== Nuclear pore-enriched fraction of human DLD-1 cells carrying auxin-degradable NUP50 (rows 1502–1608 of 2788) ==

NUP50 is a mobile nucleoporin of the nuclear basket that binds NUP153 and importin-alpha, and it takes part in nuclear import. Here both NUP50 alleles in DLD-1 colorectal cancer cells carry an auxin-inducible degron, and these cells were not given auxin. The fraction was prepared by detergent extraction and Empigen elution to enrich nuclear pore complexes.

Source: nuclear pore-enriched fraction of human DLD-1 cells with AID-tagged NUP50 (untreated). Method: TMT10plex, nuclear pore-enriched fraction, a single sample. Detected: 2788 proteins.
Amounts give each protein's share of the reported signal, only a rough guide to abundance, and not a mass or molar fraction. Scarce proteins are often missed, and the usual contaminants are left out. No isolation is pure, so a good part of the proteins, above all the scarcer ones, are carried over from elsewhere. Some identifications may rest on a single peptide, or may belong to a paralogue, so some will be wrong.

{"gene_name": "SGPL1", "protein_id": "O95470", "protein_name": "Sphingosine-1-phosphate lyase 1", "amount (ppm)": 41, "annotated_in": "endoplasmic reticulum"}
{"gene_name": "SHMT1", "protein_id": "P34896", "protein_name": "Serine hydroxymethyltransferase, cytosolic", "amount (ppm)": 41, "annotated_in": "cytoplasm"}
{"gene_name": "SIN3B", "protein_id": "O75182", "protein_name": "Paired amphipathic helix protein Sin3b", "amount (ppm)": 41, "annotated_in": "nucleus"}
{"gene_name": "FAM83D", "protein_id": "Q9H4H8", "protein_name": "Protein FAM83D", "amount (ppm)": 41, "annotated_in": "cytoplasm and cytoskeleton"}
{"gene_name": "EEF1A2", "protein_id": "Q05639", "protein_name": "Elongation factor 1-alpha 2", "amount (ppm)": 41, "annotated_in": "endoplasmic reticulum"}
{"gene_name": "GNL2", "protein_id": "Q13823", "protein_name": "Nucleolar GTP-binding protein 2", "amount (ppm)": 41, "annotated_in": "nucleus and nucleolus"}
{"gene_name": "NDUFV1", "protein_id": "P49821", "protein_name": "NADH dehydrogenase [ubiquinone] flavoprotein 1, mitochondrial", "amount (ppm)": 41, "annotated_in": "mitochondrion"}
{"gene_name": "COPB2", "protein_id": "P35606", "protein_name": "Coatomer subunit beta'", "amount (ppm)": 41, "annotated_in": "cytoplasm and cytosol"}
{"gene_name": "RBM3", "protein_id": "P98179", "protein_name": "RNA-binding protein 3", "amount (ppm)": 41, "annotated_in": "nucleus and cytoplasm"}
{"gene_name": "RPL22", "protein_id": "P35268", "protein_name": "Large ribosomal subunit protein eL22", "amount (ppm)": 41, "annotated_in": "cytoplasm"}
{"gene_name": "USP48", "protein_id": "Q86UV5", "protein_name": "Ubiquitin carboxyl-terminal hydrolase 48", "amount (ppm)": 41, "annotated_in": "cytoplasm and nucleus"}
{"gene_name": "MACROH2A1", "protein_id": "O75367", "protein_name": "Core histone macro-H2A.1", "amount (ppm)": 41, "annotated_in": "nucleus and chromosome"}
{"gene_name": "EPS15L1", "protein_id": "Q9UBC2", "protein_name": "Epidermal growth factor receptor substrate 15-like 1", "amount (ppm)": 41, "annotated_in": "cell membrane and nucleus"}
{"gene_name": "SLU7", "protein_id": "O95391", "protein_name": "Pre-mRNA-splicing factor SLU7", "amount (ppm)": 41, "annotated_in": "nucleus and cytoplasm"}
{"gene_name": "MRTO4", "protein_id": "Q9UKD2", "protein_name": "mRNA turnover protein 4 homolog", "amount (ppm)": 41, "annotated_in": "nucleus and nucleolus"}
{"gene_name": "CS", "protein_id": "O75390", "protein_name": "Citrate synthase, mitochondrial", "amount (ppm)": 40, "annotated_in": "mitochondrion"}
{"gene_name": "C1orf226", "protein_id": "A1L170", "protein_name": "Uncharacterized protein C1orf226", "amount (ppm)": 40, "annotated_in": ""}
{"gene_name": "CDC42BPG", "protein_id": "Q6DT37", "protein_name": "Serine/threonine-protein kinase MRCK gamma", "amount (ppm)": 40, "annotated_in": "cytoplasm"}
{"gene_name": "SCCPDH", "protein_id": "Q8NBX0", "protein_name": "Saccharopine dehydrogenase-like oxidoreductase", "amount (ppm)": 40, "annotated_in": ""}
{"gene_name": "EPHA2", "protein_id": "P29317", "protein_name": "Ephrin type-A receptor 2", "amount (ppm)": 40, "annotated_in": "cell membrane and cell projection"}
{"gene_name": "SEC16A", "protein_id": "O15027", "protein_name": "Protein transport protein Sec16A", "amount (ppm)": 40, "annotated_in": "endoplasmic reticulum and Golgi"}
{"gene_name": "MLLT1", "protein_id": "Q03111", "protein_name": "Protein ENL", "amount (ppm)": 40, "annotated_in": "nucleus"}
{"gene_name": "NACA", "protein_id": "ENSG00000196531", "protein_name": "Nascent polypeptide-associated complex subunit alpha, muscle-specific form", "amount (ppm)": 40, "annotated_in": ""}
{"gene_name": "SRP14", "protein_id": "P37108", "protein_name": "Signal recognition particle 14 kDa protein", "amount (ppm)": 40, "annotated_in": "cytoplasm"}
{"gene_name": "BCCIP", "protein_id": "Q9P287", "protein_name": "BRCA2 and CDKN1A-interacting protein", "amount (ppm)": 40, "annotated_in": "nucleus and cytoplasm"}
{"gene_name": "TPI1", "protein_id": "P60174", "protein_name": "Triosephosphate isomerase", "amount (ppm)": 40, "annotated_in": "cytoplasm"}
{"gene_name": "GNB1", "protein_id": "P62873", "protein_name": "Guanine nucleotide-binding protein G(I)/G(S)/G(T) subunit beta-1", "amount (ppm)": 39, "annotated_in": ""}
{"gene_name": "PLOD3", "protein_id": "O60568", "protein_name": "Multifunctional procollagen lysine hydroxylase and glycosyltransferase LH3", "amount (ppm)": 39, "annotated_in": "rough endoplasmic reticulum and endoplasmic reticulum"}
{"gene_name": "NXT2", "protein_id": "Q9NPJ8", "protein_name": "NTF2-related export protein 2", "amount (ppm)": 39, "annotated_in": "nucleus and cytoplasm"}
{"gene_name": "DYNC1LI2", "protein_id": "O43237", "protein_name": "Cytoplasmic dynein 1 light intermediate chain 2", "amount (ppm)": 39, "annotated_in": "cytoplasm and cytoskeleton"}
{"gene_name": "LAMC1", "protein_id": "P11047", "protein_name": "Laminin subunit gamma-1", "amount (ppm)": 39, "annotated_in": "secreted and extracellular space"}
{"gene_name": "SQSTM1", "protein_id": "Q13501", "protein_name": "Sequestosome-1", "amount (ppm)": 39, "annotated_in": "cytoplasmic vesicle and autophagosome"}
{"gene_name": "APTX", "protein_id": "Q7Z2E3", "protein_name": "Aprataxin", "amount (ppm)": 39, "annotated_in": "nucleus and nucleoplasm"}
{"gene_name": "CHD1L", "protein_id": "Q86WJ1", "protein_name": "Chromodomain-helicase-DNA-binding protein 1-like", "amount (ppm)": 39, "annotated_in": "nucleus and chromosome"}
{"gene_name": "ZZZ3", "protein_id": "Q8IYH5", "protein_name": "ZZ-type zinc finger-containing protein 3", "amount (ppm)": 39, "annotated_in": "nucleus"}
{"gene_name": "PRR12", "protein_id": "Q9ULL5", "protein_name": "Proline-rich protein 12", "amount (ppm)": 39, "annotated_in": "nucleus and postsynaptic density"}
{"gene_name": "KMT2B", "protein_id": "Q9UMN6", "protein_name": "Histone-lysine N-methyltransferase 2B", "amount (ppm)": 39, "annotated_in": "nucleus"}
{"gene_name": "YTHDF1", "protein_id": "Q9BYJ9", "protein_name": "YTH domain-containing family protein 1", "amount (ppm)": 39, "annotated_in": "cytoplasm and p-body"}
{"gene_name": "OAS3", "protein_id": "Q9Y6K5", "protein_name": "2'-5'-oligoadenylate synthase 3", "amount (ppm)": 39, "annotated_in": "cytoplasm and nucleus"}
{"gene_name": "DLD", "protein_id": "P09622", "protein_name": "Dihydrolipoyl dehydrogenase, mitochondrial", "amount (ppm)": 39, "annotated_in": "mitochondrion and nucleus"}
{"gene_name": "CUL4A", "protein_id": "Q13619", "protein_name": "Cullin-4A", "amount (ppm)": 39, "annotated_in": ""}
{"gene_name": "GSN", "protein_id": "P06396", "protein_name": "Gelsolin", "amount (ppm)": 39, "annotated_in": "cytoplasm and cytoskeleton"}
{"gene_name": "WDR24", "protein_id": "Q96S15", "protein_name": "GATOR2 complex protein WDR24", "amount (ppm)": 39, "annotated_in": "lysosome"}
{"gene_name": "ZHX1", "protein_id": "Q9UKY1", "protein_name": "Zinc fingers and homeoboxes protein 1", "amount (ppm)": 39, "annotated_in": "nucleus"}
{"gene_name": "CEP57", "protein_id": "Q86XR8", "protein_name": "Centrosomal protein of 57 kDa", "amount (ppm)": 39, "annotated_in": "nucleus and cytoplasm"}
{"gene_name": "SSB", "protein_id": "P05455", "protein_name": "Lupus La protein", "amount (ppm)": 39, "annotated_in": "nucleus"}
{"gene_name": "ARPC5L", "protein_id": "Q9BPX5", "protein_name": "Actin-related protein 2/3 complex subunit 5-like protein", "amount (ppm)": 39, "annotated_in": "cytoplasm and cytoskeleton"}
{"gene_name": "YTHDC1", "protein_id": "Q96MU7", "protein_name": "YTH domain-containing protein 1", "amount (ppm)": 39, "annotated_in": "nucleus"}
{"gene_name": "PLCD3", "protein_id": "Q8N3E9", "protein_name": "1-phosphatidylinositol 4,5-bisphosphate phosphodiesterase delta-3", "amount (ppm)": 39, "annotated_in": "membrane and cytoplasm"}
{"gene_name": "ASXL2", "protein_id": "Q76L83", "protein_name": "Putative Polycomb group protein ASXL2", "amount (ppm)": 39, "annotated_in": "nucleus"}
{"gene_name": "HDGF", "protein_id": "P51858", "protein_name": "Hepatoma-derived growth factor", "amount (ppm)": 39, "annotated_in": "nucleus and cytoplasm"}
{"gene_name": "AP3D1", "protein_id": "O14617", "protein_name": "AP-3 complex subunit delta-1", "amount (ppm)": 38, "annotated_in": "cytoplasm and Golgi"}
{"gene_name": "TMEM237", "protein_id": "Q96Q45", "protein_name": "Transmembrane protein 237", "amount (ppm)": 38, "annotated_in": "membrane and cell projection"}
{"gene_name": "UPF3B", "protein_id": "Q9BZI7", "protein_name": "Regulator of nonsense transcripts 3B", "amount (ppm)": 38, "annotated_in": "nucleus and cytoplasm"}
{"gene_name": "SUN2", "protein_id": "Q9UH99", "protein_name": "SUN domain-containing protein 2", "amount (ppm)": 38, "annotated_in": "nucleus and endosome membrane"}
{"gene_name": "ZNF143", "protein_id": "P52747", "protein_name": "Zinc finger protein 143", "amount (ppm)": 38, "annotated_in": "nucleus"}
{"gene_name": "MAPRE1", "protein_id": "Q15691", "protein_name": "Microtubule-associated protein RP/EB family member 1", "amount (ppm)": 38, "annotated_in": "cytoplasm and cytoskeleton"}
{"gene_name": "PSMC3", "protein_id": "P17980", "protein_name": "26S proteasome regulatory subunit 6A", "amount (ppm)": 38, "annotated_in": "cytoplasm and nucleus"}
{"gene_name": "GTPBP2", "protein_id": "Q9BX10", "protein_name": "GTP-binding protein 2", "amount (ppm)": 38, "annotated_in": ""}
{"gene_name": "ARHGEF7", "protein_id": "Q14155", "protein_name": "Rho guanine nucleotide exchange factor 7", "amount (ppm)": 38, "annotated_in": "cell junction and focal adhesion"}
{"gene_name": "CDK2AP1", "protein_id": "O14519", "protein_name": "Cyclin-dependent kinase 2-associated protein 1", "amount (ppm)": 38, "annotated_in": "nucleus and chromosome"}
{"gene_name": "MSL1", "protein_id": "Q68DK7", "protein_name": "Male-specific lethal 1 homolog", "amount (ppm)": 38, "annotated_in": "nucleus and nucleoplasm"}
{"gene_name": "PSMA6", "protein_id": "P60900", "protein_name": "Proteasome subunit alpha type-6", "amount (ppm)": 38, "annotated_in": "cytoplasm and nucleus"}
{"gene_name": "ABI2", "protein_id": "Q9NYB9", "protein_name": "Abl interactor 2", "amount (ppm)": 38, "annotated_in": "cytoplasm and nucleus"}
{"gene_name": "KRR1", "protein_id": "Q13601", "protein_name": "KRR1 small subunit processome component homolog", "amount (ppm)": 38, "annotated_in": "nucleus and nucleolus"}
{"gene_name": "HUWE1", "protein_id": "Q7Z6Z7", "protein_name": "E3 ubiquitin-protein ligase HUWE1", "amount (ppm)": 38, "annotated_in": "cytoplasm and nucleus"}
{"gene_name": "NMNAT1", "protein_id": "Q9HAN9", "protein_name": "Nicotinamide/nicotinic acid mononucleotide adenylyltransferase 1", "amount (ppm)": 38, "annotated_in": "nucleus"}
{"gene_name": "MECR", "protein_id": "Q9BV79", "protein_name": "Enoyl-[acyl-carrier-protein] reductase, mitochondrial", "amount (ppm)": 38, "annotated_in": "mitochondrion and cytoplasm"}
{"gene_name": "PRKCI", "protein_id": "P41743", "protein_name": "Protein kinase C iota type", "amount (ppm)": 38, "annotated_in": "cytoplasm and membrane"}
{"gene_name": "TACSTD2", "protein_id": "P09758", "protein_name": "Tumor-associated calcium signal transducer 2", "amount (ppm)": 38, "annotated_in": "membrane"}
{"gene_name": "CENPT", "protein_id": "Q96BT3", "protein_name": "Centromere protein T", "amount (ppm)": 38, "annotated_in": "nucleus and chromosome"}
{"gene_name": "KPNA4", "protein_id": "O00629", "protein_name": "Importin subunit alpha-3", "amount (ppm)": 38, "annotated_in": "cytoplasm and nucleus"}
{"gene_name": "PDIA4", "protein_id": "P13667", "protein_name": "Protein disulfide-isomerase A4", "amount (ppm)": 37, "annotated_in": "endoplasmic reticulum and melanosome"}
{"gene_name": "CDK13", "protein_id": "Q14004", "protein_name": "Cyclin-dependent kinase 13", "amount (ppm)": 37, "annotated_in": "nucleus"}
{"gene_name": "CLTB", "protein_id": "P09497", "protein_name": "Clathrin light chain B", "amount (ppm)": 37, "annotated_in": "cytoplasmic vesicle membrane and membrane"}
{"gene_name": "ANP32B", "protein_id": "Q92688", "protein_name": "Acidic leucine-rich nuclear phosphoprotein 32 family member B", "amount (ppm)": 37, "annotated_in": "nucleus and cytoplasm"}
{"gene_name": "TAF6L", "protein_id": "Q9Y6J9", "protein_name": "TAF6-like RNA polymerase II p300/CBP-associated factor-associated factor 65 kDa subunit 6L", "amount (ppm)": 37, "annotated_in": "nucleus"}
{"gene_name": "NCBP2", "protein_id": "P52298", "protein_name": "Nuclear cap-binding protein subunit 2", "amount (ppm)": 37, "annotated_in": "nucleus and cytoplasm"}
{"gene_name": "RSRC1", "protein_id": "Q96IZ7", "protein_name": "Serine/Arginine-related protein 53", "amount (ppm)": 37, "annotated_in": "nucleus and cytoplasm"}
{"gene_name": "SCAF4", "protein_id": "O95104", "protein_name": "SR-related and CTD-associated factor 4", "amount (ppm)": 37, "annotated_in": "nucleus"}
{"gene_name": "MTF2", "protein_id": "Q9Y483", "protein_name": "Metal-response element-binding transcription factor 2", "amount (ppm)": 37, "annotated_in": "nucleus"}
{"gene_name": "ELOB", "protein_id": "Q15370", "protein_name": "Elongin-B", "amount (ppm)": 37, "annotated_in": "nucleus"}
{"gene_name": "AGR2", "protein_id": "O95994", "protein_name": "Anterior gradient protein 2 homolog", "amount (ppm)": 37, "annotated_in": "secreted and endoplasmic reticulum"}
{"gene_name": "PRPS2", "protein_id": "P11908", "protein_name": "Ribose-phosphate pyrophosphokinase 2", "amount (ppm)": 37, "annotated_in": ""}
{"gene_name": "PHF12", "protein_id": "Q96QT6", "protein_name": "PHD finger protein 12", "amount (ppm)": 37, "annotated_in": "nucleus"}
{"gene_name": "P4HB", "protein_id": "P07237", "protein_name": "Protein disulfide-isomerase", "amount (ppm)": 37, "annotated_in": "endoplasmic reticulum and melanosome"}
{"gene_name": "LIMCH1", "protein_id": "Q9UPQ0", "protein_name": "LIM and calponin homology domains-containing protein 1", "amount (ppm)": 37, "annotated_in": "cytoplasm and cytoskeleton"}
{"gene_name": "HMGN2", "protein_id": "P05204", "protein_name": "Non-histone chromosomal protein HMG-17", "amount (ppm)": 36, "annotated_in": "nucleus and cytoplasm"}
{"gene_name": "DYRK1A", "protein_id": "Q13627", "protein_name": "Dual specificity tyrosine-phosphorylation-regulated kinase 1A", "amount (ppm)": 36, "annotated_in": "nucleus"}
{"gene_name": "BSG", "protein_id": "P35613", "protein_name": "Basigin", "amount (ppm)": 36, "annotated_in": "melanosome and cell membrane"}
{"gene_name": "SETD3", "protein_id": "Q86TU7", "protein_name": "Actin-histidine N-methyltransferase", "amount (ppm)": 36, "annotated_in": "cytoplasm and nucleus"}
{"gene_name": "SHTN1", "protein_id": "A0MZ66", "protein_name": "Shootin-1", "amount (ppm)": 36, "annotated_in": "perikaryon and cell projection"}
{"gene_name": "NF1", "protein_id": "P21359", "protein_name": "Neurofibromin", "amount (ppm)": 36, "annotated_in": "nucleus and nucleolus"}
{"gene_name": "CDYL", "protein_id": "Q9Y232", "protein_name": "Chromodomain Y-like protein", "amount (ppm)": 36, "annotated_in": "nucleus and chromosome"}
{"gene_name": "SELENOH", "protein_id": "Q8IZQ5", "protein_name": "Selenoprotein H", "amount (ppm)": 36, "annotated_in": ""}
{"gene_name": "INO80E", "protein_id": "Q8NBZ0", "protein_name": "INO80 complex subunit E", "amount (ppm)": 36, "annotated_in": "nucleus"}
{"gene_name": "BCAS2", "protein_id": "O75934", "protein_name": "Pre-mRNA-splicing factor SPF27", "amount (ppm)": 36, "annotated_in": "nucleus and nucleolus"}
{"gene_name": "PYM1", "protein_id": "Q9BRP8", "protein_name": "Partner of Y14 and mago", "amount (ppm)": 36, "annotated_in": "cytoplasm and nucleus"}
{"gene_name": "PSMA4", "protein_id": "P25789", "protein_name": "Proteasome subunit alpha type-4", "amount (ppm)": 36, "annotated_in": "cytoplasm and nucleus"}
{"gene_name": "BEND3", "protein_id": "Q5T5X7", "protein_name": "BEN domain-containing protein 3", "amount (ppm)": 36, "annotated_in": "nucleus and nucleolus"}
{"gene_name": "KAT8", "protein_id": "Q9H7Z6", "protein_name": "Histone acetyltransferase KAT8", "amount (ppm)": 36, "annotated_in": "nucleus and chromosome"}
{"gene_name": "PAWR", "protein_id": "Q96IZ0", "protein_name": "PRKC apoptosis WT1 regulator protein", "amount (ppm)": 36, "annotated_in": "cytoplasm and nucleus"}
{"gene_name": "YWHAQ", "protein_id": "P27348", "protein_name": "14-3-3 protein theta", "amount (ppm)": 36, "annotated_in": "cytoplasm"}
{"gene_name": "LIG1", "protein_id": "P18858", "protein_name": "DNA ligase 1", "amount (ppm)": 36, "annotated_in": "nucleus"}
{"gene_name": "PARD3B", "protein_id": "Q8TEW8", "protein_name": "Partitioning defective 3 homolog B", "amount (ppm)": 35, "annotated_in": "endomembrane system and cell junction"}
{"gene_name": "CSNK2B", "protein_id": "P67870", "protein_name": "Casein kinase II subunit beta", "amount (ppm)": 35, "annotated_in": "nucleus"}
{"gene_name": "IGF2BP2", "protein_id": "Q9Y6M1", "protein_name": "Insulin-like growth factor 2 mRNA-binding protein 2", "amount (ppm)": 35, "annotated_in": "nucleus and cytoplasm"}